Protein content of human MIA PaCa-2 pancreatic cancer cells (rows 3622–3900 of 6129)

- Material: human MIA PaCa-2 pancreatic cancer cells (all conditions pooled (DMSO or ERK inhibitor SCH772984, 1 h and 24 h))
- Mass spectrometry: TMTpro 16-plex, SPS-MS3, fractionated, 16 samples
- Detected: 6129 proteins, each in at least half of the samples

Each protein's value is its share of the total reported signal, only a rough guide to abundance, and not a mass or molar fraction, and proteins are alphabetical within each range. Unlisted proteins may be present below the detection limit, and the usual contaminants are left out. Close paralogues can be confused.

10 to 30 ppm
Gene	Protein
AAGAB	Alpha- and gamma-adaptin-binding protein p34
ABCC4	ATP-binding cassette sub-family C member 4
ABL1	Tyrosine-protein kinase ABL1
ACTR8	Actin-related protein 8
ADPGK	ADP-dependent glucokinase
AKAP11	A-kinase anchor protein 11
ANAPC4	Anaphase-promoting complex subunit 4
ANKZF1	tRNA endonuclease ANKZF1
ARFRP1	ADP-ribosylation factor-related protein 1
ARG2	Arginase-2, mitochondrial
ARHGEF11	Rho guanine nucleotide exchange factor 11
ARL2BP	ADP-ribosylation factor-like protein 2-binding protein
ARL6IP1	ADP-ribosylation factor-like protein 6-interacting protein 1
ARMC1	Armadillo repeat-containing protein 1
ARMCX2	Armadillo repeat-containing X-linked protein 2
ARSA	Arylsulfatase A
ASAP2	Arf-GAP with SH3 domain, ANK repeat and PH domain-containing protein 2
ASDURF	ASNSD1 upstream open reading frame protein
AUH	Methylglutaconyl-CoA hydratase, mitochondrial
BCKDK	Branched-chain alpha-ketoacid dehydrogenase kinase
BCL9L	B-cell CLL/lymphoma 9-like protein
BLTP3A	Bridge-like lipid transfer protein family member 3A
BOLA2	BolA-like protein 2
BORCS5	BLOC-1-related complex subunit 5
BRCC3	Lys-63-specific deubiquitinase BRCC36
CASKIN2	Caskin-2
CCDC12	Coiled-coil domain-containing protein 12
CCDC32	Coiled-coil domain-containing protein 32
CCDC9	Coiled-coil domain-containing protein 9
CCM2	Cerebral cavernous malformations 2 protein
CCNB2	G2/mitotic-specific cyclin-B2
CCNH	Cyclin-H
CD99	CD99 antigen
CDCA5	Sororin
CENPV	Centromere protein V
CEP192	Centrosomal protein of 192 kDa
CEP43	Centrosomal protein 43
CERS2	Ceramide synthase 2
CHMP3	Charged multivesicular body protein 3
CHTOP	Chromatin target of PRMT1 protein
CHURC1	Protein Churchill
CLCN7	H(+)/Cl(-) exchange transporter 7
COA3	Cytochrome c oxidase assembly factor 3 homolog, mitochondrial
COG3	Conserved oligomeric Golgi complex subunit 3
COQ8A	Atypical kinase COQ8A, mitochondrial
COQ8B	Atypical kinase COQ8B, mitochondrial
CPNE2	Copine-2
CPNE7	Copine-7
CTBP2	C-terminal-binding protein 2
CTU2	Cytoplasmic tRNA 2-thiolation protein 2
CUBN	Cubilin
CYP20A1	Cytochrome P450 20A1
DCAF6	DDB1- and CUL4-associated factor 6
DCP1B	mRNA-decapping enzyme 1B
DDB2	DNA damage-binding protein 2
DDR1	Epithelial discoidin domain-containing receptor 1
DDX28	Probable ATP-dependent RNA helicase DDX28
DHCR7	7-dehydrocholesterol reductase
DHPS	Deoxyhypusine synthase
DNAJC17	DnaJ homolog subfamily C member 17
DOCK6	Dedicator of cytokinesis protein 6
DOP1B	Protein DOP1B
DTD1	D-aminoacyl-tRNA deacylase 1
EARS2	Nondiscriminating glutamyl-tRNA synthetase EARS2, mitochondrial
EED	Polycomb protein EED
ELP4	Elongator complex protein 4
EMC8	ER membrane protein complex subunit 8
EPHX2	Bifunctional epoxide hydrolase 2
ERBB2	Receptor tyrosine-protein kinase erbB-2
ERF	ETS domain-containing transcription factor ERF
ETNK1	Ethanolamine kinase 1
EXOSC1	Exosome complex component CSL4
FAM117B	Protein FAM117B
FAM120B	Constitutive coactivator of peroxisome proliferator-activated receptor gamma
FAM177A1	Protein FAM177A1
FBXO6	F-box only protein 6
FBXW11	F-box/WD repeat-containing protein 11
FDX1	Adrenodoxin, mitochondrial
FEZ2	Fasciculation and elongation protein zeta-2
FIS1	Mitochondrial fission 1 protein
FN3KRP	Ketosamine-3-kinase
FOXK2	Forkhead box protein K2
FUCA2	Plasma alpha-L-fucosidase
GABARAPL2	Gamma-aminobutyric acid receptor-associated protein-like 2
GATC	Glutamyl-tRNA(Gln) amidotransferase subunit C, mitochondrial
GID8	Glucose-induced degradation protein 8 homolog
GIT2	ARF GTPase-activating protein GIT2
GLE1	mRNA export factor GLE1
GMPR2	GMP reductase 2
GPAT3	Glycerol-3-phosphate acyltransferase 3
GPATCH1	G patch domain-containing protein 1
GSTCD	Glutathione S-transferase C-terminal domain-containing protein
GTF2H1	General transcription factor IIH subunit 1
GTF2H3	General transcription factor IIH subunit 3
GUSB	Beta-glucuronidase
HDAC6	Protein deacetylase HDAC6
HPS3	BLOC-2 complex member HPS3
HS1BP3	HCLS1-binding protein 3
IFITM3	Interferon-induced transmembrane protein 3
IFT74	Intraflagellar transport protein 74 homolog
INCENP	Inner centromere protein
INTS12	Integrator complex subunit 12
IRAK1	Interleukin-1 receptor-associated kinase 1
ISG20L2	Interferon-stimulated 20 kDa exonuclease-like 2
KIF18B	Kinesin-like protein KIF18B
KMT2A	Histone-lysine N-methyltransferase 2A
LEO1	RNA polymerase-associated protein LEO1
LGALS8	Galectin-8
LMF2	Lipase maturation factor 2
LNPK	Endoplasmic reticulum junction formation protein lunapark
LONP2	Lon protease homolog 2, peroxisomal
MADD	MAP kinase-activating death domain protein
MAEA	E3 ubiquitin-protein transferase MAEA
MAP3K7	Mitogen-activated protein kinase kinase kinase 7
MAPK8	Mitogen-activated protein kinase 8
MARCHF5	E3 ubiquitin-protein ligase MARCHF5
MAX	Protein max
MCAT	Malonyl-CoA-acyl carrier protein transacylase, mitochondrial
MCUR1	Mitochondrial calcium uniporter regulator 1
MED24	Mediator of RNA polymerase II transcription subunit 24
MED25	Mediator of RNA polymerase II transcription subunit 25
MED4	Mediator of RNA polymerase II transcription subunit 4
MEN1	Menin
MGA	MAX gene-associated protein
MGAT2	Alpha-1,6-mannosyl-glycoprotein 2-beta-N-acetylglucosaminyltransferase
MIF4GD	MIF4G domain-containing protein
MIS18A	Protein Mis18-alpha
MLST8	Target of rapamycin complex subunit LST8
MMACHC	Cyanocobalamin reductase / alkylcobalamin dealkylase
MMTAG2	Multiple myeloma tumor-associated protein 2
MNAT1	CDK-activating kinase assembly factor MAT1
MPHOSPH8	M-phase phosphoprotein 8
MRPL14	Large ribosomal subunit protein uL14m
MRPL23	Large ribosomal subunit protein uL23m
MRPL32	Large ribosomal subunit protein bL32m
MRPS16	Small ribosomal subunit protein bS16m
MRPS28	Small ribosomal subunit protein bS1m
MT-ATP8	ATP synthase F(0) complex subunit 8
MTCH1	Mitochondrial carrier homolog 1
MTERF3	Transcription termination factor 3, mitochondrial
MTERF4	Transcription termination factor 4, mitochondrial
MTFR1	Mitochondrial fission regulator 1
MTMR12	Myotubularin-related protein 12
MYEF2	Myelin expression factor 2
MYL6B	Myosin light chain 6B
MYO5A	Unconventional myosin-Va
NDUFA12	NADH dehydrogenase [ubiquinone] 1 alpha subcomplex subunit 12
NDUFA13	NADH dehydrogenase [ubiquinone] 1 alpha subcomplex subunit 13
NDUFB1	NADH dehydrogenase [ubiquinone] 1 beta subcomplex subunit 1
NDUFB3	NADH dehydrogenase [ubiquinone] 1 beta subcomplex subunit 3
NIT1	Deaminated glutathione amidase
NLRX1	NLR family member X1
NMRAL1	NmrA-like family domain-containing protein 1
NOP10	H/ACA ribonucleoprotein complex subunit 3
NOPCHAP1	NOP protein chaperone 1
NOTCH2	Neurogenic locus notch homolog protein 2
NOVA2	RNA-binding protein Nova-2
NUP43	Nucleoporin Nup43
NUP58	Nucleoporin p58/p45
OCLN	Occludin
OVCA2	Esterase OVCA2
OXSM	3-oxoacyl-[acyl-carrier-protein] synthase, mitochondrial
PAAF1	Proteasomal ATPase-associated factor 1
PFDN4	Prefoldin subunit 4
PGK2	Phosphoglycerate kinase 2
PHF19	PHD finger protein 19
PHF20	PHD finger protein 20
PIGG	GPI ethanolamine phosphate transferase 2, catalytic subunit
PIH1D1	PIH1 domain-containing protein 1
PIKFYVE	1-phosphatidylinositol 3-phosphate 5-kinase
PINX1	PIN2/TERF1-interacting telomerase inhibitor 1
PIR	Pirin
PLD2	Phospholipase D2
POLR2G	DNA-directed RNA polymerase II subunit RPB7
POLR2I	DNA-directed RNA polymerase II subunit RPB9
PPP2R5C	Serine/threonine-protein phosphatase 2A 56 kDa regulatory subunit gamma isoform
PRCP	Lysosomal Pro-X carboxypeptidase
PRDM8	PR domain zinc finger protein 8
PSMB10	Proteasome subunit beta type-10
PSMG2	Proteasome assembly chaperone 2
PTGR3	Prostaglandin reductase 3
PTPN2	Tyrosine-protein phosphatase non-receptor type 2
PTRHD1	Putative peptidyl-tRNA hydrolase PTRHD1
RABAC1	Prenylated Rab acceptor protein 1
RABL3	Rab-like protein 3
RB1CC1	RB1-inducible coiled-coil protein 1
RBCK1	RanBP-type and C3HC4-type zinc finger-containing protein 1
RBM5	RNA-binding protein 5
RBX1	E3 ubiquitin-protein ligase RBX1
RCC1L	RCC1-like G exchanging factor-like protein
RCOR3	REST corepressor 3
RFT1	Man(5)GlcNAc(2)-PP-dolichol translocation protein RFT1
RHBDD2	Rhomboid domain-containing protein 2
RIOK3	Serine/threonine-protein kinase RIO3
RIPOR1	Rho family-interacting cell polarization regulator 1
RMC1	Regulator of MON1-CCZ1 complex
RMI1	RecQ-mediated genome instability protein 1
RNASEH2B	Ribonuclease H2 subunit B
RNF181	E3 ubiquitin-protein ligase RNF181
RP2	Protein XRP2
RPA2	Replication protein A 32 kDa subunit
RPP40	Ribonuclease P protein subunit p40
RRN3	RNA polymerase I-specific transcription initiation factor RRN3
RTN4IP1	NAD(P)H oxidoreductase RTN4IP1, mitochondrial
SAMD9L	Sterile alpha motif domain-containing protein 9-like
SCAMP4	Secretory carrier-associated membrane protein 4
SETD2	Histone-lysine N-methyltransferase SETD2
SETD7	Histone-lysine N-methyltransferase SETD7
SHARPIN	Sharpin
SIRT2	NAD-dependent protein deacetylase sirtuin-2
SLC25A29	Mitochondrial basic amino acids transporter
SLC4A2	Anion exchange protein 2
SLMAP	Sarcolemmal membrane-associated protein
SMAP2	Stromal membrane-associated protein 2
SMARCAL1	SWI/SNF-related matrix-associated actin-dependent regulator of chromatin subfamily A-like protein 1
SMARCD2	SWI/SNF-related matrix-associated actin-dependent regulator of chromatin subfamily D member 2
SMC5	Structural maintenance of chromosomes protein 5
SMG5	Nonsense-mediated mRNA decay factor SMG5
SMG6	Telomerase-binding protein EST1A
SMTN	Smoothelin
SMURF2	E3 ubiquitin-protein ligase SMURF2
SNAPC4	snRNA-activating protein complex subunit 4
SNAPIN	SNARE-associated protein Snapin
SNRNP27	U4/U6.U5 small nuclear ribonucleoprotein 27 kDa protein
SOS1	Son of sevenless homolog 1
SPAST	Spastin
SRXN1	Sulfiredoxin-1
STAG1	Cohesin subunit SA-1
STK11IP	Serine/threonine-protein kinase 11-interacting protein
STK3	Serine/threonine-protein kinase 3
STX4	Syntaxin-4
STX7	Syntaxin-7
TAB1	TGF-beta-activated kinase 1 and MAP3K7-binding protein 1
TAF5L	TAF5-like RNA polymerase II p300/CBP-associated factor-associated factor 65 kDa subunit 5L
TCEAL3/TCEAL5/TCEAL6	Transcription elongation factor A protein-like 3
TDRD3	Tudor domain-containing protein 3
TENT4B	Terminal nucleotidyltransferase 4B
TERF2	Telomeric repeat-binding factor 2
TEX264	Testis-expressed protein 264
TGS1	Trimethylguanosine synthase
TIMMDC1	Complex I assembly factor TIMMDC1, mitochondrial
TLE3	Transducin-like enhancer protein 3
TLE5	TLE family member 5
TMED4	Transmembrane emp24 domain-containing protein 4
TMEM120A	Transmembrane protein 120A
TMEM245	Transmembrane protein 245
TMTC3	Protein O-mannosyl-transferase TMTC3
TOM1L1	TOM1-like protein 1
TOP3B	DNA topoisomerase 3-beta-1
TRA2A	Transformer-2 protein homolog alpha
TRIM21	E3 ubiquitin-protein ligase TRIM21
TRMT11	tRNA (guanine(10)-N(2))-methyltransferase TRMT11
TSPYL1	Testis-specific Y-encoded-like protein 1
TTC19	Tetratricopeptide repeat protein 19, mitochondrial
TTPAL	Alpha-tocopherol transfer protein-like
TUBGCP3	Gamma-tubulin complex component 3
TUT7	Terminal uridylyltransferase 7
TYW5	tRNA wybutosine-synthesizing protein 5
UBE2J1	Ubiquitin-conjugating enzyme E2 J1
UBE2R2	Ubiquitin-conjugating enzyme E2 R2
UIMC1	BRCA1-A complex subunit RAP80
UNC119B	Protein unc-119 homolog B
USP13	Ubiquitin carboxyl-terminal hydrolase 13
UXT	Protein UXT
VAMP7	Vesicle-associated membrane protein 7
VKORC1L1	Vitamin K epoxide reductase complex subunit 1-like protein 1
VPS18	Vacuolar protein sorting-associated protein 18 homolog
VPS25	Vacuolar protein-sorting-associated protein 25
VPS26B	Vacuolar protein sorting-associated protein 26B
VPS51	Vacuolar protein sorting-associated protein 51 homolog
VSTM2L	V-set and transmembrane domain-containing protein 2-like protein
WARS2	Tryptophan--tRNA ligase, mitochondrial
WDR45B	WD repeat domain phosphoinositide-interacting protein 3
ZC3H8	Zinc finger CCCH domain-containing protein 8
ZCCHC9	Zinc finger CCHC domain-containing protein 9
ZNF330	Zinc finger protein 330
ZNF622	Cytoplasmic 60S subunit biogenesis factor ZNF622
ZNHIT6	Box C/D snoRNA protein 1
ZWINT	Outer kinetochore KNL1 complex subunit ZWINT